PE 14:0_16:0

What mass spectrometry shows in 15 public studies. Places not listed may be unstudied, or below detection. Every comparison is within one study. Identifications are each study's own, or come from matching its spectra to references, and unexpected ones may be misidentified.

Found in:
* A549 cells (Homo sapiens) | 2 studies
* MDA-MB-231 cells (Homo sapiens) | 2 studies
* 1771 cells (Canis lupus familiaris) | 1 study
* 17CM98 cells (Canis lupus familiaris) | 1 study
* Abram cells (Canis lupus familiaris) | 1 study
* Angus cells (Canis lupus familiaris) | 1 study
* Bliley cells (Canis lupus familiaris) | 1 study
* CML10C2 cells (Canis lupus familiaris) | 1 study
* CML6M cells (Canis lupus familiaris) | 1 study
* CMT12 cells (Canis lupus familiaris) | 1 study
* CMT27 cells (Canis lupus familiaris) | 1 study
* CTAC cells (Canis lupus familiaris) | 1 study
* Cindy-HSA cells (Canis lupus familiaris) | 1 study
* DH82 cells (Canis lupus familiaris) | 1 study
* Gracie cells (Canis lupus familiaris) | 1 study
* HMPOS cells (Canis lupus familiaris) | 1 study
* Jones cells (Canis lupus familiaris) | 1 study
* Moresco cells (Canis lupus familiaris) | 1 study
* Nike cells (Canis lupus familiaris) | 1 study
* OS24 cells (Canis lupus familiaris) | 1 study
* OSA8 cells (Canis lupus familiaris) | 1 study
* PARKS cells (Canis lupus familiaris) | 1 study
* SB cells (Canis lupus familiaris) | 1 study
* STSA-1 cells (Canis lupus familiaris) | 1 study
* Tyler1 cells (Canis lupus familiaris) | 1 study
* Tyler2 cells (Canis lupus familiaris) | 1 study
* Yamane cells (Canis lupus familiaris) | 1 study
* head (Drosophila melanogaster) | 1 study
* HEK293 cells (Homo sapiens) | 1 study
* stool (Homo sapiens) | 1 study
* A549 cells (Homo sapiens with Rickettsia parkeri) | 1 study
* feces (Homo sapiens) | 1 study
* U2OS cells (Homo sapiens) | 1 study
* MCF-7 cells (Homo sapiens) | 1 study
* T-47D cells (Homo sapiens) | 1 study
* PANC-1 cells (Homo sapiens) | 1 study
* blood (Homo sapiens) | 1 study
* RCC4 cells (Homo sapiens) | 1 study
* brown adipose tissue (Mus musculus) | 1 study
* KPC cells (Mus musculus) | 1 study
* tumor allograft (Mus musculus) | 1 study
* bone marrow-derived macrophages (Mus musculus) | 1 study

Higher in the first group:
* bone marrow-derived macrophages from mice; LPS plus IFNγ vs untreated: 21x (n=4)
* human MDA-MB-231 breast cancer cells; Zeb1 stable knockdown vs shCtrl control: 4.2x (n=9)
* human Panc1 pancreatic ductal adenocarcinoma cells; gemcitabine-resistant vs control: 2.7x (n=3)

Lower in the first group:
* human MCF-7 breast cancer cells; giredestrant (1 nM, 7 days) vs DMSO: 1.7x (n=4)
* human MCF-7 breast cancer cells; giredestrant plus palbociclib (7 days) vs DMSO: 2.1x (n=4)
* human U2OS osteosarcoma cells expressing Dmr-PERK; dimerizer (8 h) vs untreated: 1.9x (n=3)
* human U2OS osteosarcoma cells expressing Dmr-PERK; dimerizer (24 h) vs untreated: 2.7x (n=3)